**Polar metabolites in serum of 12-week-old germ-free mice**

Blood serum was collected from female and male germ-free mice, which are raised in sterile isolators with no bacteria at all. All mice ate the same autoclaved plant-based chow. Small polar molecules were measured by hydrophilic-interaction chromatography with negative-mode mass spectrometry, and each was identified by matching mass and retention time to a library of commercial standards.

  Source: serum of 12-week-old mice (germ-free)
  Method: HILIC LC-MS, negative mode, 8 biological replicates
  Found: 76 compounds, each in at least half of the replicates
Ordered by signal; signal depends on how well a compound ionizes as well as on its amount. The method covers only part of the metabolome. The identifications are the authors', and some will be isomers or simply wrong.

| Rank | Molecule | Seen in |
| --- | --- | --- |
| 1 | Glucose | 8/8 |
| 2 | 3-Hydroxybutyric acid | 8/8 |
| 3 | Taurine | 8/8 |
| 4 | Succinic acid | 8/8 |
| 5 | Allantoin | 8/8 |
| 6 | 3-Methylpyruvic acid | 8/8 |
| 7 | Suberic acid | 8/8 |
| 8 | Adipic acid | 8/8 |
| 9 | Glutaric acid | 8/8 |
| 10 | Glutamine | 8/8 |
| 11 | Uric acid | 8/8 |
| 12 | Pyroglutamic acid | 8/8 |
| 13 | Pimelic acid | 8/8 |
| 14 | Arginine | 8/8 |
| 15 | Inosine | 8/8 |
| 16 | Ketoleucine | 8/8 |
| 17 | Docosahexaenoic acid | 8/8 |
| 18 | Xanthine | 8/8 |
| 19 | Coumaric acid | 8/8 |
| 20 | N-Acetylleucine | 8/8 |
| 21 | Threonine | 8/8 |
| 22 | Alanine | 8/8 |
| 23 | Citrulline | 8/8 |
| 24 | Creatine | 8/8 |
| 25 | Serine | 8/8 |
| 26 | Maleic acid | 8/8 |
| 27 | Uracil | 8/8 |
| 28 | Histidine | 8/8 |
| 29 | Hypoxanthine | 8/8 |
| 30 | Glutamic acid | 8/8 |
| 31 | N-Acetylalanine | 8/8 |
| 32 | Uridine | 8/8 |
| 33 | Pyridoxal | 8/8 |
| 34 | 6-Hydroxynicotinic acid | 8/8 |
| 35 | 4-Acetamidobutanoic acid | 8/8 |
| 36 | Asparagine | 8/8 |
| 37 | Tryptophan | 8/8 |
| 38 | Urocanic acid | 8/8 |
| 39 | Corticosterone | 8/8 |
| 40 | Itaconic acid | 8/8 |
| 41 | Methionine | 8/8 |
| 42 | 3-(2-Hydroxyphenyl)propanoic acid | 8/8 |
| 43 | Tyrosine | 8/8 |
| 44 | N-Acetylmethionine | 8/8 |
| 45 | N-Acetylserine | 8/8 |
| 46 | Ornithine | 8/8 |
| 47 | Pantothenic acid | 8/8 |
| 48 | N-Acetylphenylalanine | 8/8 |
| 49 | N-Acetylglutamic acid | 8/8 |
| 50 | dGMP | 6/8 |
| 51 | N-Acetylaspartic acid | 8/8 |
| 52 | 4-Hydroxyproline | 8/8 |
| 53 | Adenine | 8/8 |
| 54 | 10-Hydroxydecanoic acid | 8/8 |
| 55 | Arabitol | 8/8 |
| 56 | Sorbitol | 8/8 |
| 57 | Leucine | 8/8 |
| 58 | Fucose | 8/8 |
| 59 | 4-Hydroxybenzoic acid | 8/8 |
| 60 | Deoxyuridine | 8/8 |
| 61 | Thymidine | 8/8 |
| 62 | Guanosine | 8/8 |
| 63 | Gulonic acid gamma-lactone | 8/8 |
| 64 | Adenosine | 8/8 |
| 65 | Glycerol 3-phosphate | 8/8 |
| 66 | N-Formylmethionine | 8/8 |
| 67 | Ribose | 8/8 |
| 68 | Guanine | 8/8 |
| 69 | N-Methylglutamic acid | 8/8 |
| 70 | Nicotinic acid | 8/8 |
| 71 | Xanthosine | 7/8 |
| 72 | N-Acetylglucosamine | 8/8 |
| 73 | Phosphoethanolamine | 7/8 |
| 74 | Aspartic acid | 6/8 |
| 75 | Hippuric acid | 4/8 |
| 76 | Shikimic acid | 5/8 |

Glucose, the ketone body 3-hydroxybutyric acid and taurine rank near the top by share of the signal, which fits circulating fuels and a major free amino acid. Several short- to medium-chain dicarboxylic acids (suberic, adipic, glutaric and pimelic acids) also rank high. These acids can arise from omega-oxidation of fatty acids. Coumaric acid is a plant phenolic and probably comes from the chow.